== Homoserine dehydrogenase (HOM6), Saccharomyces cerevisiae ==

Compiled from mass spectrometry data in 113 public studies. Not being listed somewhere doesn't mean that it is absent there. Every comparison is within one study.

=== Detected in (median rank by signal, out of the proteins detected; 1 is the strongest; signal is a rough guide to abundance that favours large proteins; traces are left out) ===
- cultured cells  #160 of 2800 (96 studies, middle half 110 to 210)
- meiotic cells  #220 of 2600 (1 study)
- colonies  #280 of 2500 (1 study)
- yeast bread (Triticum aestivum with Saccharomyces cerevisiae)  #470 of 1400 (1 study)

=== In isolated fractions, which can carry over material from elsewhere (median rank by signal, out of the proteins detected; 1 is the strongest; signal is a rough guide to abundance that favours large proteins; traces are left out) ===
- cultured cells, cytosol  #130 of 2600 (1 study)
- cultured cells, soluble fraction  #120 of 2200 (4 studies, 94 to 180)
- cultured cells, monosome fraction F1  #150 of 1000 (1 study)
- cultured cells, 12,000 g pellet  #280 of 3600 (1 study)
- cultured cells, vacuoles  #170 of 1200 (3 studies, 150 to 290)
- cultured cells, insoluble fraction  #280 of 3000 (2 studies, 200 to 360)
- cultured cells, 24,000 g pellet  #300 of 3400 (1 study)
- cultured cells, 3,000 g pellet  #340 of 3900 (1 study)
- cultured cells, 6,000 g pellet  #360 of 4000 (1 study)
- cultured cells, polysome fraction F2 (disomes)  #170 of 920 (1 study)
- cultured cells, 1,000 g pellet  #370 of 3900 (1 study)
- cultured cells, polysome fraction F3  #180 of 840 (1 study)
- cultured cells, polysome fraction F4  #200 of 810 (1 study)
- cultured cells, mitochondria  #580 of 3300 (2 studies, 540 to 610)
- cultured cells, 78,000 g pellet  #580 of 2800 (1 study)
- cultured cells, vacuolar membrane  #560 of 2600 (1 study)
- cultured cells, nucleus  #790 of 3400 (2 studies, 610 to 970)
- cultured cells, chromatin  #970 of 4300 (2 studies, 850 to 1100)

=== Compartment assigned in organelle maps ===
- cytosol  yeast cells

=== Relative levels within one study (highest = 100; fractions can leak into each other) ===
- fractions of cultured cells: whole 100, ER membranes, Rtn1 immunoisolation 11, crude membranes 10, carbonate-washed membranes 6
- fractions of cultured cells: 50 kDa filter retentate 100, 100 kDa filter retentate 63, 30 kDa filter retentate 9
- fractions of cultured cells: cytosol 100, 3,000 g pellet 28, 1,000 g pellet 24, 6,000 g pellet 21, down to 78,000 g pellet 6

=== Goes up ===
- Saccharomyces cerevisiae chemostat cultures at dilution rate 0.2 per hour | nitrogen limitation (C/N 50) vs carbon limitation | 1.6× (n=2)
- Saccharomyces cerevisiae cells | Hsf1 depletion with Msn2/Msn4 deletion vs wild type, at 37 °C for 60 min | 1.8× (n=3)
- clarified lysate of Saccharomyces cerevisiae BY4742 cells from log-phase culture | desiccated and rehydrated soluble fraction vs total lysate | 2.5× (n=3)
- haploid Saccharomyces cerevisiae cells grown in SCD medium | prior heat shock vs no heat shock, 1 h glucose starvation | 1.8× (n=4)
- mitochondria isolated from Saccharomyces cerevisiae YPH499 cells | 37 °C vs 23 °C in wild type | 1.9× (n=4)

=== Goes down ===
- soluble fraction of Saccharomyces cerevisiae cultures | 42 °C for 30 min then recovery at 25 °C vs 25 °C | 1.6× (n=3)

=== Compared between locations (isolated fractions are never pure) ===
- Saccharomyces cerevisiae cells expressing Elo3 bait grown in SCD complete medium | Elo3-isolated ER membranes vs whole cell lysate | 7.7× lower (n=3)
- Saccharomyces cerevisiae cells expressing Rtn1 bait grown in SCD complete medium | Rtn1-isolated ER membranes vs whole cell lysate | 7.6× lower (n=3)

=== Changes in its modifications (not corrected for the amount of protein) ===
- S299 phosphorylation (P31116): Saccharomyces cerevisiae wild-type cells grown in synthetic dextrose complete medium | nitrogen starvation vs exponential growth, wild type | 1.5× higher (n=6)
- T272 phosphorylation (P31116): Saccharomyces cerevisiae wild-type cells grown in synthetic dextrose complete medium | nitrogen starvation vs exponential growth, wild type | 1.7× higher (n=6)